## Saccharomyces cerevisiae CUZ1 (CDC48-associated ubiquitin-like/zinc finger protein 1) [P53899]

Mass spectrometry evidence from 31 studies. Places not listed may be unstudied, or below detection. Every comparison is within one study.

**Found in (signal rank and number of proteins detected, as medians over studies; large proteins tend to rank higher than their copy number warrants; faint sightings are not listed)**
- cultured cells	#2100 of 3800 (23 studies, middle half 1900 to 2400)

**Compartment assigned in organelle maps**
- cytosol	yeast cells

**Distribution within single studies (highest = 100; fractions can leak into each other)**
- fractions of cultured cells: 78,000 g pellet 100, 24,000 g pellet 42, 1,000 g pellet 37, 6,000 g pellet 35, down to cytosol 31

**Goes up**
- Saccharomyces cerevisiae cells | 2 h recovery vs YPE growth, wild type | 1.9x (n=3)
- formaldehyde cross-linked total lysate (low-speed clarified) of Saccharomyces cerevisiae cells expressing Myc-tagged Tpk3 | heat stress (39 C) vs unstressed | 2.1x (n=3)
- high-speed sedimentation fractions of cross-linked lysate of Saccharomyces cerevisiae cells expressing Myc-tagged Tpk3 | heat stress (39 C) vs unstressed, supernatant fraction | 2.5x (n=3)
- Saccharomyces cerevisiae cells expressing YFP-fused 1M3U from a low-copy plasmid | misfolded aggregate-forming 1M3U mutant vs wild-type 1M3U | 1.5x (n=3)
- haploid Saccharomyces cerevisiae cells grown in SCD medium | prior heat shock vs no heat shock, 1 h glucose starvation | 2.1x (n=4)
- haploid Saccharomyces cerevisiae cells grown in SCD medium | prior heat shock vs no heat shock, 1 h glucose starvation with antimycin A | 2.2x (n=4)
- haploid Saccharomyces cerevisiae cells grown in SCD medium | prior heat shock vs no heat shock, 20 h glucose starvation with antimycin A | 2.6x (n=4)

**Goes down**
- wild-type Saccharomyces cerevisiae cells grown in SCD medium | tunicamycin (4 h) vs untreated | 2.2x (n=4)
- wild-type Saccharomyces cerevisiae cells grown in SCD medium | rpn4 deletion vs wild type, both untreated | 3x (n=4)
- Saccharomyces cerevisiae anchor-away strain cells | Hsf1 depletion with Msn2/Msn4 deletion vs control strain, at 37 °C for 30 min | 1.7x (n=3)
- Saccharomyces cerevisiae cells | ethanol vs glucose as carbon source, wild type | 1.9x (n=4)

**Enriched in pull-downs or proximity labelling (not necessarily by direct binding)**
- anti-GFP pull-downs from Saccharomyces cerevisiae cells expressing GFP or GFP-Sgt1 | GFP-Sgt1 pull-down vs GFP alone, at 30 °C | 2.2x (n=4)

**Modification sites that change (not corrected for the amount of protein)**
- S273 phosphorylation (P53899): Saccharomyces cerevisiae BY4741 cells | starvation vs exponential growth | quantified only in Exponential (n=2)
- S69 phosphorylation (P53899): Saccharomyces cerevisiae wild-type cells grown in synthetic dextrose complete medium | nitrogen starvation vs exponential growth, wild type | 6.7x higher (n=6)
- S74 phosphorylation (P53899): Saccharomyces cerevisiae cells grown in synthetic dextrose complete medium | rapamycin for 1 h vs untreated, in npr1 deletion cells | 2.8x higher (n=3)
- S90 phosphorylation (P53899): Saccharomyces cerevisiae cells grown in synthetic dextrose complete medium | rapamycin for 1 h vs untreated, in npr1 deletion cells | 1.7x higher (n=3)